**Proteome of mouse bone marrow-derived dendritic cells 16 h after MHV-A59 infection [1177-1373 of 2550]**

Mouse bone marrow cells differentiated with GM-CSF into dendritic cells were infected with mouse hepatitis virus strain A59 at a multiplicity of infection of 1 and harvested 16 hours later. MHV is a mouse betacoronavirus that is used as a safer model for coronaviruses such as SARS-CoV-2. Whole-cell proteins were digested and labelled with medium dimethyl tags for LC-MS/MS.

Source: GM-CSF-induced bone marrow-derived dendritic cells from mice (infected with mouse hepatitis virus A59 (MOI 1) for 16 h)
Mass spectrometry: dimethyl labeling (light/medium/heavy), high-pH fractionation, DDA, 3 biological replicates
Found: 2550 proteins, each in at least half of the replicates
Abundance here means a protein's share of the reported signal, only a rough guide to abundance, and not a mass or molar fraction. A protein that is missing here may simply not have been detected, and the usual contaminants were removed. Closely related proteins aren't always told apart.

| rank | gene name | name | amount (ppm) | detected in |
| --- | --- | --- | --- | --- |
| 1177 | Pgrmc1 | Membrane-associated progesterone receptor component 1 | 56 | 3/3 |
| 1178 | Xpo1 | Exportin-1 | 56 | 3/3 |
| 1179 | Vps13c | Intermembrane lipid transfer protein VPS13C | 56 | 3/3 |
| 1180 | RTRAF | RNA transcription, translation and transport factor protein | 56 | 3/3 |
| 1181 | Rangap1 | Ran GTPase-activating protein 1 | 56 | 3/3 |
| 1182 | Ndufs2 | NADH dehydrogenase [ubiquinone] iron-sulfur protein 2, mitochondrial | 55 | 3/3 |
| 1183 | Hck | Tyrosine-protein kinase HCK | 55 | 3/3 |
| 1184 | Ndufs6 | NADH dehydrogenase [ubiquinone] iron-sulfur protein 6, mitochondrial | 55 | 3/3 |
| 1185 | Lss | Lanosterol synthase | 55 | 3/3 |
| 1186 | Mta2 | Metastasis-associated protein MTA2 | 55 | 3/3 |
| 1187 | Mob1a/Mob1b | MOB kinase activator 1A | 55 | 3/3 |
| 1188 | Mthfd1 | C-1-tetrahydrofolate synthase, cytoplasmic | 55 | 3/3 |
| 1189 | Niban1 | Protein Niban 1 | 55 | 3/3 |
| 1190 | Samm50 | Sorting and assembly machinery component 50 homolog | 55 | 3/3 |
| 1191 | Alg5 | Dolichyl-phosphate beta-glucosyltransferase | 55 | 3/3 |
| 1192 | Fgr | Tyrosine-protein kinase Fgr | 55 | 3/3 |
| 1193 | Ttn | Titin | 55 | 3/3 |
| 1194 | Luc7l2 | Putative RNA-binding protein Luc7-like 2 | 55 | 3/3 |
| 1195 | Rab5a | Ras-related protein Rab-5A | 55 | 3/3 |
| 1196 | Sap18 | Histone deacetylase complex subunit SAP18 | 54 | 3/3 |
| 1197 | Ndufb8 | NADH dehydrogenase [ubiquinone] 1 beta subcomplex subunit 8, mitochondrial | 54 | 3/3 |
| 1198 | Tmem109 | Voltage-gated monoatomic cation channel TMEM109 | 54 | 3/3 |
| 1199 | Ddb1 | DNA damage-binding protein 1 | 54 | 3/3 |
| 1200 | Ifi30 | Gamma-interferon-inducible lysosomal thiol reductase | 54 | 3/3 |
| 1201 | Scamp2 | Secretory carrier-associated membrane protein 2 | 54 | 3/3 |
| 1202 | Eif5b | Eukaryotic translation initiation factor 5B | 53 | 3/3 |
| 1203 | Fen1 | Flap endonuclease 1 | 53 | 3/3 |
| 1204 | Supt16h | FACT complex subunit SPT16 | 53 | 3/3 |
| 1205 | Smg1 | Serine/threonine-protein kinase SMG1 | 53 | 3/3 |
| 1206 | Apbb1ip | Amyloid beta A4 precursor protein-binding family B member 1-interacting protein | 53 | 3/3 |
| 1207 | Golga2 | Golgin subfamily A member 2 | 53 | 3/3 |
| 1208 | Eci1 | Enoyl-CoA delta isomerase 1, mitochondrial | 53 | 3/3 |
| 1209 | Ruvbl1 | RuvB-like 1 | 53 | 3/3 |
| 1210 | Pycard | Apoptosis-associated speck-like protein containing a CARD | 53 | 3/3 |
| 1211 | Dock8 | Dedicator of cytokinesis protein 8 | 53 | 3/3 |
| 1212 | Gnb1 | Guanine nucleotide-binding protein G(I)/G(S)/G(T) subunit beta-1 | 53 | 3/3 |
| 1213 | Svil | Supervillin | 52 | 3/3 |
| 1214 | Rp2 | Protein XRP2 | 52 | 3/3 |
| 1215 | U2af1 | Splicing factor U2AF 35 kDa subunit | 52 | 3/3 |
| 1216 | Pmpcb | Mitochondrial-processing peptidase subunit beta | 52 | 3/3 |
| 1217 | Acad9 | Complex I assembly factor ACAD9, mitochondrial | 52 | 3/3 |
| 1218 | Cse1l | Exportin-2 | 52 | 3/3 |
| 1219 | Psmc1 | 26S proteasome regulatory subunit 4 | 52 | 3/3 |
| 1220 | Aacs | Acetoacetyl-CoA synthetase | 52 | 3/3 |
| 1221 | Ube2m | NEDD8-conjugating enzyme Ubc12 | 51 | 3/3 |
| 1222 | Bax | Apoptosis regulator BAX | 51 | 3/3 |
| 1223 | Dync1li1 | Cytoplasmic dynein 1 light intermediate chain 1 | 51 | 3/3 |
| 1224 | Ncf4 | Neutrophil cytosol factor 4 | 51 | 3/3 |
| 1225 | Degs1 | Sphingolipid delta(4)-desaturase DES1 | 51 | 3/3 |
| 1226 | Cad | Multifunctional protein CAD | 51 | 3/3 |
| 1227 | Ndufb6 | NADH dehydrogenase [ubiquinone] 1 beta subcomplex subunit 6 | 51 | 3/3 |
| 1228 | Man2a1 | Alpha-mannosidase 2 | 51 | 3/3 |
| 1229 | Map1s | Microtubule-associated protein 1S | 51 | 3/3 |
| 1230 | Sec11c | Signal peptidase complex catalytic subunit SEC11C | 50 | 3/3 |
| 1231 | Srrt | Serrate RNA effector molecule homolog | 50 | 3/3 |
| 1232 | Txnl1 | Thioredoxin-like protein 1 | 50 | 3/3 |
| 1233 | Lrrfip1 | Leucine-rich repeat flightless-interacting protein 1 | 50 | 3/3 |
| 1234 | Sdhaf2 | Succinate dehydrogenase assembly factor 2, mitochondrial | 50 | 3/3 |
| 1235 | Pnpt1 | Polyribonucleotide nucleotidyltransferase 1, mitochondrial | 50 | 3/3 |
| 1236 | Abce1 | ATP-binding cassette sub-family E member 1 | 49 | 3/3 |
| 1237 | Fus | RNA-binding protein FUS | 49 | 3/3 |
| 1238 | Coa3 | Cytochrome c oxidase assembly factor 3 homolog, mitochondrial | 49 | 3/3 |
| 1239 | Cdk2 | Cyclin-dependent kinase 2 | 49 | 3/3 |
| 1240 | Cnpy3 | Protein canopy homolog 3 | 49 | 3/3 |
| 1241 | Far1 | Fatty acyl-CoA reductase 1 | 49 | 3/3 |
| 1242 | Gorasp2 | Golgi reassembly-stacking protein 2 | 49 | 3/3 |
| 1243 | Abcd1 | ATP-binding cassette sub-family D member 1 | 48 | 3/3 |
| 1244 | Sqstm1 | Sequestosome-1 | 48 | 3/3 |
| 1245 | Ppid | Peptidyl-prolyl cis-trans isomerase D | 48 | 3/3 |
| 1246 | Wdr46 | WD repeat-containing protein 46 | 48 | 3/3 |
| 1247 | Kars1 | Lysine--tRNA ligase | 48 | 3/3 |
| 1248 | Lgmn | Legumain | 48 | 3/3 |
| 1249 | Pi4k2a | Phosphatidylinositol 4-kinase type 2-alpha | 48 | 3/3 |
| 1250 | Pcyt1a/Pcyt1b | Choline-phosphate cytidylyltransferase A | 48 | 3/3 |
| 1251 | Chmp2a | Charged multivesicular body protein 2a | 48 | 3/3 |
| 1252 | Pfdn5 | Prefoldin subunit 5 | 48 | 3/3 |
| 1253 | Mpc1 | Mitochondrial pyruvate carrier 1 | 48 | 3/3 |
| 1254 | Aldh16a1 | Aldehyde dehydrogenase family 16 member A1 | 48 | 3/3 |
| 1255 | Srsf5 | Serine/arginine-rich splicing factor 5 | 48 | 3/3 |
| 1256 | Itga5 | Integrin alpha-5 | 47 | 3/3 |
| 1257 | Ogfr | Opioid growth factor receptor | 47 | 3/3 |
| 1258 | Nudt9 | ADP-ribose pyrophosphatase, mitochondrial | 47 | 3/3 |
| 1259 | Psmd12 | 26S proteasome non-ATPase regulatory subunit 12 | 47 | 3/3 |
| 1260 | Dnajc10 | DnaJ homolog subfamily C member 10 | 47 | 3/3 |
| 1261 | Map4 | Microtubule-associated protein 4 | 47 | 3/3 |
| 1262 | Coro2a | Coronin-2A | 47 | 3/3 |
| 1263 | S100a8 | Protein S100-A8 | 47 | 3/3 |
| 1264 | Ap1m1 | AP-1 complex subunit mu-1 | 47 | 3/3 |
| 1265 | Csde1 | Cold shock domain-containing protein E1 | 46 | 3/3 |
| 1266 | Ppil1 | Peptidyl-prolyl cis-trans isomerase-like 1 | 46 | 3/3 |
| 1267 | Get3 | ATPase GET3 | 46 | 3/3 |
| 1268 | Picalm | Phosphatidylinositol-binding clathrin assembly protein | 46 | 3/3 |
| 1269 | Trappc3 | Trafficking protein particle complex subunit 3 | 46 | 3/3 |
| 1270 | Nln | Neurolysin, mitochondrial | 46 | 3/3 |
| 1271 | Mapk14 | Mitogen-activated protein kinase 14 | 46 | 3/3 |
| 1272 | Katnal2/Afg2a | Katanin p60 ATPase-containing subunit A-like 2 | 46 | 3/3 |
| 1273 | Pla2g7 | Platelet-activating factor acetylhydrolase | 46 | 3/3 |
| 1274 | Acat2 | Acetyl-CoA acetyltransferase, cytosolic | 46 | 3/3 |
| 1275 | C3 | Complement C3 | 46 | 3/3 |
| 1276 | Rel | Proto-oncogene c-Rel | 45 | 3/3 |
| 1277 | Clybl | Citramalyl-CoA lyase, mitochondrial | 45 | 3/3 |
| 1278 | Pgam5 | Serine/threonine-protein phosphatase PGAM5, mitochondrial | 45 | 3/3 |
| 1279 | Ndufa13 | NADH dehydrogenase [ubiquinone] 1 alpha subcomplex subunit 13 | 45 | 3/3 |
| 1280 | Smpdl3a | Cyclic GMP-AMP phosphodiesterase SMPDL3A | 45 | 3/3 |
| 1281 | Pald1 | Paladin | 45 | 3/3 |
| 1282 | Cd300lf | CMRF35-like molecule 1 | 45 | 3/3 |
| 1283 | Amdhd2 | N-acetylglucosamine-6-phosphate deacetylase | 45 | 3/3 |
| 1284 | Hsdl1 | Inactive hydroxysteroid dehydrogenase-like protein 1 | 44 | 3/3 |
| 1285 | Gart | Trifunctional purine biosynthetic protein adenosine-3 | 44 | 3/3 |
| 1286 | Gabarap | Gamma-aminobutyric acid receptor-associated protein | 44 | 3/3 |
| 1287 | Uchl5 | Ubiquitin carboxyl-terminal hydrolase isozyme L5 | 44 | 3/3 |
| 1288 | Dhrs4 | Dehydrogenase/reductase SDR family member 4 | 44 | 3/3 |
| 1289 | Dctn2 | Dynactin subunit 2 | 44 | 3/3 |
| 1290 | Sec22b | Vesicle-trafficking protein SEC22b | 44 | 3/3 |
| 1291 | Fnbp1 | Formin-binding protein 1 | 44 | 3/3 |
| 1292 | Sptlc2 | Serine palmitoyltransferase 2 | 44 | 3/3 |
| 1293 | Gfm1 | Elongation factor G, mitochondrial | 44 | 3/3 |
| 1294 | Slc15a4 | Solute carrier family 15 member 4 | 44 | 3/3 |
| 1295 | Hint2 | Adenosine 5'-monophosphoramidase HINT2 | 44 | 3/3 |
| 1296 | Afg3l2 | Mitochondrial inner membrane m-AAA protease component AFG3L2 | 44 | 3/3 |
| 1297 | Prkacb | cAMP-dependent protein kinase catalytic subunit beta | 43 | 3/3 |
| 1298 | Tlr7 | Toll-like receptor 7 | 43 | 3/3 |
| 1299 | Arsb | Arylsulfatase B | 43 | 3/3 |
| 1300 | Skp1 | S-phase kinase-associated protein 1 | 43 | 3/3 |
| 1301 | Idh3g | Isocitrate dehydrogenase [NAD] subunit gamma 1, mitochondrial | 43 | 3/3 |
| 1302 | Rbm3 | RNA-binding protein 3 | 43 | 3/3 |
| 1303 | Tars1 | Threonine--tRNA ligase 1, cytoplasmic | 43 | 3/3 |
| 1304 | Arl8a | ADP-ribosylation factor-like protein 8A | 43 | 3/3 |
| 1305 | Ndufb10 | NADH dehydrogenase [ubiquinone] 1 beta subcomplex subunit 10 | 43 | 3/3 |
| 1306 | Gas7 | Growth arrest-specific protein 7 | 43 | 3/3 |
| 1307 | Ndufb11 | NADH dehydrogenase [ubiquinone] 1 beta subcomplex subunit 11, mitochondrial | 43 | 3/3 |
| 1308 | Nptn | Neuroplastin | 43 | 3/3 |
| 1309 | Iah1 | Isoamyl acetate-hydrolyzing esterase 1 homolog | 43 | 3/3 |
| 1310 | Anp32e | Acidic leucine-rich nuclear phosphoprotein 32 family member E | 42 | 2/3 |
| 1311 | Snap23 | Synaptosomal-associated protein 23 | 42 | 3/3 |
| 1312 | Stx3 | Syntaxin-3 | 42 | 3/3 |
| 1313 | Gpx1 | Glutathione peroxidase 1 | 42 | 3/3 |
| 1314 | Sel1l | Protein sel-1 homolog 1 | 42 | 3/3 |
| 1315 | Apoo | MICOS complex subunit Mic26 | 42 | 3/3 |
| 1316 | Ube2d3/Ube2d2b/Ube2d2 | Ubiquitin-conjugating enzyme E2 D3 | 42 | 3/3 |
| 1317 | Tollip | Toll-interacting protein | 42 | 3/3 |
| 1318 | Nlrx1 | NLR family member X1 | 41 | 3/3 |
| 1319 | Isyna1 | Inositol-3-phosphate synthase 1 | 41 | 3/3 |
| 1320 | Myadm | Myeloid-associated differentiation marker | 41 | 3/3 |
| 1321 | Flot2 | Flotillin-2 | 41 | 3/3 |
| 1322 | Cacybp | Calcyclin-binding protein | 41 | 3/3 |
| 1323 | Tnfaip8 | Tumor necrosis factor alpha-induced protein 8 | 41 | 3/3 |
| 1324 | Nhlrc3 | NHL repeat-containing protein 3 | 41 | 3/3 |
| 1325 | Ankfy1 | Rabankyrin-5 | 41 | 3/3 |
| 1326 | Preb | Guanine nucleotide-exchange factor SEC12 | 41 | 3/3 |
| 1327 | Cyp4f3 | Cytochrome P450 4F3 | 41 | 3/3 |
| 1328 | Dhrs7 | Dehydrogenase/reductase SDR family member 7 | 41 | 3/3 |
| 1329 | Lamtor2 | Ragulator complex protein LAMTOR2 | 41 | 3/3 |
| 1330 | Cers2 | Ceramide synthase 2 | 41 | 3/3 |
| 1331 | Wasf2 | Actin-binding protein WASF2 | 41 | 3/3 |
| 1332 | Lrrfip2 | Leucine-rich repeat flightless-interacting protein 2 | 41 | 3/3 |
| 1333 | Tmpo | Lamina-associated polypeptide 2, isoforms beta/delta/epsilon/gamma | 40 | 3/3 |
| 1334 | Mt-Cyb | Cytochrome b | 40 | 3/3 |
| 1335 | Abcb7 | Iron-sulfur clusters transporter ABCB7, mitochondrial | 40 | 3/3 |
| 1336 | Mcemp1 | Mast cell-expressed membrane protein 1 | 40 | 3/3 |
| 1337 | Pstpip2 | Proline-serine-threonine phosphatase-interacting protein 2 | 40 | 3/3 |
| 1338 | Rpl36 | Large ribosomal subunit protein eL36 | 40 | 3/3 |
| 1339 | Gnaq | Guanine nucleotide-binding protein G(q) subunit alpha | 40 | 3/3 |
| 1340 | Cltb | Clathrin light chain B | 39 | 3/3 |
| 1341 | Ndufa8 | NADH dehydrogenase [ubiquinone] 1 alpha subcomplex subunit 8 | 39 | 3/3 |
| 1342 | Opa1 | Dynamin-like GTPase OPA1, mitochondrial | 39 | 3/3 |
| 1343 | Dst | Dystonin | 39 | 3/3 |
| 1344 | Pygb | Glycogen phosphorylase, brain form | 39 | 3/3 |
| 1345 | Spr | Sepiapterin reductase | 39 | 3/3 |
| 1346 | Abcf2 | ATP-binding cassette sub-family F member 2 | 39 | 3/3 |
| 1347 | Adpgk | ADP-dependent glucokinase | 39 | 3/3 |
| 1348 | Sf3a2 | Splicing factor 3A subunit 2 | 38 | 3/3 |
| 1349 | Nmt1 | Glycylpeptide N-tetradecanoyltransferase 1 | 38 | 3/3 |
| 1350 | Api5 | Apoptosis inhibitor 5 | 38 | 3/3 |
| 1351 | Tor3a | Torsin-3A | 38 | 3/3 |
| 1352 | Ndufb9 | NADH dehydrogenase [ubiquinone] 1 beta subcomplex subunit 9 | 38 | 3/3 |
| 1353 | Smc3 | Structural maintenance of chromosomes protein 3 | 38 | 3/3 |
| 1354 | Stard5 | StAR-related lipid transfer protein 5 | 38 | 3/3 |
| 1355 | Clcn7 | H(+)/Cl(-) exchange transporter 7 | 38 | 3/3 |
| 1356 | Adsl | Adenylosuccinate lyase | 38 | 3/3 |
| 1357 | Slirp | SRA stem-loop-interacting RNA-binding protein, mitochondrial | 38 | 3/3 |
| 1358 | Baz1b | Tyrosine-protein kinase BAZ1B | 38 | 3/3 |
| 1359 | Usp9x | Ubiquitin carboxyl-terminal hydrolase 9X | 38 | 3/3 |
| 1360 | Rab3d | Ras-related protein Rab-3D | 38 | 3/3 |
| 1361 | Acp2 | Lysosomal acid phosphatase | 38 | 3/3 |
| 1362 | Mesd | LRP chaperone MESD | 38 | 3/3 |
| 1363 | Lamtor1 | Ragulator complex protein LAMTOR1 | 37 | 3/3 |
| 1364 | Gmps | GMP synthase [glutamine-hydrolyzing] | 37 | 3/3 |
| 1365 | Ppp2r2a | Serine/threonine-protein phosphatase 2A 55 kDa regulatory subunit B alpha isoform | 37 | 3/3 |
| 1366 | Ranbp2 | E3 SUMO-protein ligase RanBP2 | 37 | 3/3 |
| 1367 | Sec62 | Translocation protein SEC62 | 37 | 3/3 |
| 1368 | Nploc4 | Nuclear protein localization protein 4 homolog | 37 | 3/3 |
| 1369 | Pi4ka | Phosphatidylinositol 4-kinase alpha | 37 | 3/3 |
| 1370 | Papss2 | Bifunctional 3'-phosphoadenosine 5'-phosphosulfate synthase 2 | 37 | 3/3 |
| 1371 | Celf2 | CUGBP Elav-like family member 2 | 37 | 3/3 |
| 1372 | Rer1 | Protein RER1 | 37 | 3/3 |
| 1373 | Sgta | Small glutamine-rich tetratricopeptide repeat-containing protein alpha | 37 | 3/3 |